## EPHX2 (Bifunctional epoxide hydrolase 2) in Homo sapiens (entries 1 to 244 of 489)

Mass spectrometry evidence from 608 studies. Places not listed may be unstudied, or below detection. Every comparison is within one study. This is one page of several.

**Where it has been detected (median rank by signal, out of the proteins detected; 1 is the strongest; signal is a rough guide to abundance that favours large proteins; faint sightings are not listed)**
prostate tumor orthograft (Homo sapiens with Mus musculus); rank 98 of 3000 (1 study)
kidney tubulointerstitium; rank 220 of 6800 (1 study)
primary hepatocytes; rank 230 of 4900 (3 studies, 170 to 240)
jejunal enterocytes; rank 260 of 6200 (1 study)
jejunal mucosa; rank 300 of 6400 (1 study)
hepatocytes; rank 230 of 3500 (7 studies, 100 to 330)
kidney cortex; rank 280 of 4600 (2 studies, 220 to 330)
liver; rank 280 of 4700 (21 studies, middle half 230 to 340)
lens; rank 160 of 880 (2 studies, 100 to 210)
retinal pigment epithelium; rank 470 of 7100 (1 study)
hepatocyte spheroids; rank 360 of 3200 (3 studies, 200 to 410)
liver microtissues; rank 240 of 1300 (1 study)
bile; rank 310 of 2000 (2 studies, 280 to 340)
small intestine epithelium; rank 210 of 890 (1 study)
naive T cells; rank 520 of 5400 (1 study)
kidney; rank 370 of 2700 (10 studies, middle half 290 to 600)
colon goblet cells; rank 600 of 6800 (1 study)
liver spheroids; rank 450 of 3700 (2 studies, 400 to 490)
kidney tubules; rank 520 of 5000 (1 study)
tubulointerstitium; rank 280 of 1300 (1 study)
pancreas; rank 560 of 4500 (5 studies, 520 to 1500)
prostate; rank 430 of 2500 (3 studies, 390 to 510)
HepaRG cells; rank 420 of 2200 (3 studies, 180 to 560)
iPSC-derived retinal pigment epithelium; rank 820 of 7600 (1 study)
retina; rank 620 of 4100 (2 studies, 440 to 800)
choroid plexus organoids; rank 790 of 6300 (1 study)
ileal surface epithelium; rank 330 of 1100 (1 study)
ileum; rank 640 of 3500 (1 study)
colon mucosa; rank 660 of 3700 (4 studies, 390 to 1400)
SW1463 cells; rank 1000 of 8600 (1 study)
cartilage chondrocytes; rank 610 of 3100 (1 study)
conventional CD4+ T cells; rank 610 of 3000 (1 study)
thymus; rank 670 of 3100 (1 study)
iPSC-derived midbrain progenitor cells; rank 1000 of 6700 (1 study)
brain organoids (Homo sapiens with Oropouche virus); rank 930 of 5200 (1 study)
semen; rank 460 of 1300 (2 studies, 450 to 470)
sweat; rank 400 of 920 (2 studies)
articular chondrocytes; rank 1100 of 7200 (1 study)
patient-derived tumoroids; rank 1100 of 6600 (1 study)
adrenal medulla; rank 680 of 2400 (1 study)
glomerulus; rank 750 of 2900 (2 studies, 560 to 930)
memory T cells; rank 1000 of 5500 (1 study)
CD4+CCR6+ T cells; rank 1000 of 5000 (1 study)
pancreatic neuroendocrine neoplasm; rank 1200 of 7000 (1 study)
CD3+ T cells; rank 810 of 3100 (1 study)
exocrine pancreas; rank 1100 of 5800 (2 studies, 1100 to 1200)
left ventricle; rank 1100 of 5000 (5 studies, 1000 to 1400)
intestine; rank 740 of 2400 (2 studies, 550 to 920)
intestinal organoid monolayers (Homo sapiens with microbial community); rank 1200 of 6300 (1 study)
adrenal gland; rank 1300 of 6300 (3 studies, 870 to 1400)
C3A cells; rank 940 of 3400 (1 study)
sperm; rank 820 of 2600 (9 studies, middle half 540 to 890)
LNCaP cells; rank 1300 of 6100 (6 studies, 980 to 2200)
left atrium; rank 1200 of 5300 (1 study)
blood; rank 510 of 950 (1 study)
seminal vesicle; rank 710 of 1800 (1 study)
cortical organoids; rank 1200 of 4800 (3 studies, 1100 to 1800)
pancreatic islets; rank 1100 of 4700 (3 studies, 780 to 1200)
transplanted colon organoids; rank 1100 of 4700 (1 study)
GP2d cells; rank 1300 of 6200 (1 study)
heart left ventricle; rank 1100 of 4300 (4 studies, 1000 to 1400)
subcutaneous adipose tissue; rank 1100 of 3900 (3 studies, 980 to 2500)
duodenum; rank 690 of 1500 (1 study)
anterior lens capsule; rank 1300 of 5500 (1 study)
epidermis; rank 890 of 2400 (2 studies, 790 to 980)
colon; rank 1300 of 4300 (8 studies, middle half 1200 to 1300)
organotypic epidermis; rank 1600 of 6700 (1 study)
right atrium; rank 1400 of 5200 (2 studies)
iris; rank 1000 of 2800 (1 study)
thyroid; rank 900 of 2100 (2 studies, 550 to 1200)
metastatic pancreatic ductal adenocarcinoma tumor; rank 1700 of 7000 (1 study)
colon organoids; rank 1800 of 7500 (1 study)
dentate gyrus; rank 1400 of 4900 (1 study)
LS1034 cells; rank 1800 of 7900 (1 study)
platelets; rank 1200 of 3300 (6 studies, 1000 to 1900)
medulla oblongata; rank 1100 of 2900 (1 study)
nasal epithelium ALI culture; rank 1400 of 4300 (1 study)
colorectal adenoma; rank 1600 of 5200 (2 studies, 1500 to 1600)
nasal epithelium ALI culture (Homo sapiens with Severe acute respiratory syndrome coronavirus 2); rank 1400 of 4300 (1 study)
COR-L24 cells; rank 2000 of 8500 (1 study)
nasal mucosa; rank 1400 of 4000 (1 study)
middle temporal gyrus; rank 1300 of 3200 (1 study)
synovial membrane; rank 1900 of 7000 (1 study)
liver metastasis; rank 1900 of 7000 (1 study)
right ventricle myocardium; rank 1100 of 2600 (1 study)
Huh7 cells (Homo sapiens with SARS coronavirus); rank 1800 of 6500 (1 study)
ovary; rank 1400 of 3600 (2 studies, 1100 to 1600)
sensorimotor cortex; rank 1300 of 3200 (1 study)
Caco-2 cells; rank 1500 of 4500 (5 studies, 410 to 2900)
kidney organoids; rank 1400 of 3800 (2 studies, 1200 to 1700)
Huh7 cells (Homo sapiens with MERS coronavirus); rank 1900 of 6900 (1 study)
breast tumor; rank 1500 of 4100 (7 studies, 370 to 2700)
tear fluid; rank 1200 of 2700 (6 studies, 930 to 1600)
exocrine pancreas parenchyma; rank 1200 of 2500 (1 study)
lung tumor; rank 1800 of 5900 (2 studies, 1100 to 2500)
occipital artery; rank 1500 of 4200 (1 study)
left atrial appendage; rank 1100 of 2200 (1 study)
small airway; rank 1200 of 2600 (1 study)
honeycomb cyst airway; rank 1400 of 3500 (1 study)
testis; rank 1800 of 5700 (1 study)
substantia nigra; rank 1700 of 5000 (2 studies, 1700 to 1800)
22Rv1 cells; rank 1800 of 5200 (7 studies, 1100 to 2800)
LS180 cells; rank 2600 of 11000 (1 study)
pancreatic duct-like organoids; rank 1800 of 5200 (2 studies, 1200 to 2300)
pancreatic β-like cell spheroids; rank 1200 of 2400 (1 study)
femoral artery; rank 1500 of 3600 (1 study)
germinal vesicle oocytes; rank 1900 of 6000 (1 study)
rectal cancer; rank 1600 of 4000 (1 study)
colon submucosa/wall; rank 1400 of 3000 (1 study)
2-cell embryo; rank 1900 of 6100 (1 study)
esophagus; rank 1700 of 4600 (4 studies, 1400 to 2600)
valve interstitial cells; rank 2200 of 7600 (1 study)
anus; rank 1300 of 2600 (1 study)
heart; rank 1700 of 4200 (3 studies, 1000 to 2300)
regulatory T cells; rank 1400 of 3100 (1 study)
blood platelets; rank 1100 of 1900 (3 studies, 930 to 1300)
induced hepatocytes; rank 2000 of 5900 (1 study)
urine; rank 1200 of 2200 (3 studies, 440 to 1400)
temporal artery; rank 1700 of 4200 (1 study)
air-liquid interface bronchial epithelial cultures (Homo sapiens with Rhinovirus C); rank 1100 of 1900 (1 study)
terminal ileum; rank 1000 of 1500 (1 study)
white matter; rank 1900 of 5200 (2 studies, 1800 to 2000)
tonsil; rank 1600 of 3600 (2 studies, 1300 to 1800)
midbrain organoids; rank 2100 of 6300 (1 study)
H460 cells; rank 2100 of 6500 (1 study)
oocytes; rank 1200 of 1900 (1 study)
skin; rank 1600 of 3400 (7 studies, 960 to 2100)
cerebral organoids; rank 2000 of 5700 (8 studies, middle half 1500 to 2500)
THP-1 macrophages (Homo sapiens with Vaccinia virus); rank 2300 of 7200 (1 study)
colorectal tumor; rank 1900 of 5100 (4 studies, 1400 to 3000)
Jurkat cells; rank 2200 of 6500 (15 studies, middle half 1800 to 3500)
prefrontal cortex; rank 2000 of 5100 (2 studies, 950 to 3000)
iPSC-derived cortical neurons; rank 2000 of 5500 (2 studies, 1400 to 2700)
VCaP cells; rank 2200 of 6300 (2 studies, 1800 to 2600)
A431 cells; rank 2500 of 7900 (3 studies, 2400 to 5500)
left ventricle myocardium; rank 1500 of 2700 (2 studies, 1100 to 1800)
JJN-3 cells; rank 2600 of 8400 (1 study)
esophageal epithelium; rank 1400 of 2500 (1 study)
visceral adipose tissue; rank 1200 of 1900 (2 studies, 950 to 1500)
hepatic progenitor cells; rank 1600 of 3400 (1 study)
cultured breast cell line; rank 2400 of 6900 (1 study)
pancreatic stroma; rank 1300 of 2000 (1 study)
cerebellum; rank 1600 of 3100 (2 studies, 1300 to 1900)
OE19 cells; rank 1700 of 3200 (1 study)
induced regulatory T cells; rank 1700 of 3500 (1 study)
appendix; rank 1300 of 2000 (1 study)
medulloblastoma; rank 2600 of 7700 (2 studies, 2500 to 2700)
epidermis of skin equivalent; rank 1800 of 3700 (1 study)
skeletal muscle; rank 1500 of 2400 (6 studies, 970 to 2000)
bile duct; rank 2000 of 4600 (1 study)
interventricular septum; rank 2200 of 5400 (1 study)
olfactory bulb; rank 1700 of 3000 (2 studies, 1100 to 2200)
thyroid gland; rank 1900 of 4100 (2 studies, 1900 to 2000)
medulloblastoma tumor; rank 2800 of 8300 (1 study)
ascending colon; rank 1400 of 2300 (1 study)
myocardium; rank 1600 of 2800 (1 study)
AsPC-1 cells; rank 2200 of 5300 (2 studies, 2000 to 2500)
craniopharyngioma; rank 1800 of 3600 (1 study)
K562 cells; rank 2400 of 6100 (21 studies, middle half 1800 to 2700)
stratum corneum; rank 1800 of 3500 (1 study)
SupT1 cells; rank 1500 of 2300 (1 study)
stem cell-derived islets; rank 2200 of 4700 (1 study)
skin organoid epidermis; rank 2600 of 7100 (1 study)
telencephalic organoids; rank 2400 of 5900 (1 study)
PC-3 cells; rank 2700 of 7200 (6 studies, 1400 to 4400)
colorectal cancer organoids; rank 2500 of 6300 (2 studies, 1700 to 3300)
soleus muscle; rank 2200 of 4700 (2 studies, 1400 to 3000)
bone marrow plasma cells; rank 2500 of 5900 (1 study)
iPSC-derived neuronal cells; rank 2800 of 7600 (1 study)
frontal cortex; rank 2100 of 4100 (3 studies, 1800 to 2200)
Huh7 cells; rank 2800 of 7600 (7 studies, 1900 to 3900)
aortic valve; rank 2000 of 3800 (1 study)
prostate cancer cells; rank 3200 of 9600 (1 study)
T47D cells; rank 2200 of 4800 (7 studies, 1700 to 3100)
thrombus; rank 1600 of 2300 (1 study)
glioblastoma cells; rank 2800 of 7200 (3 studies, 2100 to 6900)
pancreatic tumor; rank 3000 of 8200 (2 studies, 2900 to 3100)
granulosa cells; rank 2200 of 4600 (1 study)
KYSE-270 cells; rank 3000 of 8300 (1 study)
BT-549 cells; rank 2800 of 7200 (2 studies, 2800 to 2900)
bronchoalveolar lavage fluid; rank 1900 of 3200 (2 studies, 1200 to 2500)
Huh-7 Lunet cells; rank 1700 of 2700 (1 study)
mammary epithelial and breast cancer cell lines; rank 2200 of 4300 (1 study)
brain; rank 2300 of 4700 (5 studies, 1100 to 4200)
Huh7 cells (Homo sapiens with Severe acute respiratory syndrome coronavirus 2); rank 2900 of 7600 (1 study)
prostate cancer organoids; rank 2800 of 7100 (1 study)
brainstem; rank 2200 of 4000 (1 study)
NCI-H929 cells; rank 3100 of 8500 (1 study)
premotor cortex; rank 2100 of 3700 (1 study)
THP-1 macrophages; rank 2800 of 6300 (2 studies, 2200 to 3300)
VL-17A cells; rank 2700 of 6100 (1 study)
NCI-H1568 cells; rank 3000 of 7200 (1 study)
A549 cells (Homo sapiens with Simian adenovirus Y25 with Severe acute respiratory syndrome coronavirus 2); rank 2800 of 6400 (1 study)
iPSC-derived midbrain dopaminergic neurons; rank 2900 of 6800 (2 studies, 2600 to 3200)
skin tumor; rank 2800 of 6500 (1 study)
embryonic stem cells; rank 3400 of 9000 (3 studies, 2500 to 3400)
thoracic aorta; rank 2900 of 6800 (1 study)
lung; rank 2700 of 5800 (5 studies, 730 to 3800)
mobilized peripheral blood CD34+ cells; rank 3300 of 8300 (1 study)
tumor; rank 2800 of 6200 (1 study)
mitral valve; rank 1900 of 3000 (1 study)
melanoma; rank 3100 of 7300 (3 studies, 3000 to 3500)
stem cell-derived cardiomyocyte aggregates; rank 2300 of 4000 (1 study)
SW480 cells; rank 3200 of 7900 (5 studies, 2600 to 3400)
dorsolateral prefrontal cortex; rank 1900 of 2800 (1 study)
T cells; rank 2100 of 3400 (2 studies, 1900 to 2400)
synovial fibroblasts; rank 2900 of 6000 (1 study)
Purkinje cells; rank 2200 of 3400 (1 study)
HepG2 cells; rank 2900 of 6200 (17 studies, middle half 1800 to 3200)
right atrial appendage; rank 2300 of 3900 (1 study)
brainstem organoids; rank 2000 of 3000 (1 study)
iPSC-derived podocytes; rank 2200 of 3400 (1 study)
Caco-2 cells (Homo sapiens with Severe acute respiratory syndrome coronavirus 2); rank 2700 of 5100 (2 studies)
hepatocyte-like cells; rank 2200 of 3300 (1 study)
MM.1S cells; rank 3000 of 6100 (6 studies, 2000 to 3300)
A549-hACE2 cells; rank 3100 of 6700 (1 study)
teratoma; rank 2200 of 3400 (1 study)
ovarian tumor; rank 3300 of 7300 (3 studies, 2700 to 3700)
TT cells; rank 3500 of 8100 (1 study)
HEL cells; rank 2900 of 5500 (1 study)
urinary bladder; rank 2600 of 4600 (1 study)
foreskin fibroblasts; rank 3700 of 9000 (1 study)
SW620 cells; rank 3500 of 7900 (1 study)
A549-hACE2 cells (Homo sapiens with Severe acute respiratory syndrome coronavirus 2); rank 3200 of 6700 (1 study)
hippocampus; rank 2600 of 4200 (3 studies, 2100 to 3400)
mammary xenograft tumor (Homo sapiens with Mus musculus); rank 3600 of 8100 (1 study)
breast; rank 3100 of 5900 (3 studies, 1600 to 3100)
HepAD38 cells; rank 2700 of 4400 (1 study)
hESC-derived organoids; rank 3400 of 7200 (1 study)
HCT116 cells; rank 3300 of 6700 (14 studies, middle half 2800 to 4200)
entorhinal cortex; rank 2800 of 4800 (1 study)
293T cells; rank 3500 of 7600 (1 study)
HCC1937 cells; rank 2600 of 4100 (1 study)
A549 cells; rank 3500 of 7400 (16 studies, middle half 2800 to 4200)
neural progenitor cells; rank 3600 of 7300 (3 studies, 2400 to 4300)
jejunal enteroids; rank 3400 of 6700 (1 study)
endometrium; rank 2600 of 4000 (1 study)
BE(2)-C cells; rank 3600 of 7400 (1 study)
A375 cells; rank 3700 of 7900 (2 studies, 1700 to 5800)
MDA-MB-415 cells; rank 2700 of 4000 (1 study)
293T cells (Homo sapiens with Severe acute respiratory syndrome coronavirus 2); rank 3700 of 7600 (1 study)
iPSC-derived astrocytes; rank 3100 of 5200 (1 study)
MIA PaCa-2 cells; rank 3600 of 6900 (4 studies, 3300 to 4600)
KM12C cells; rank 3500 of 6800 (1 study)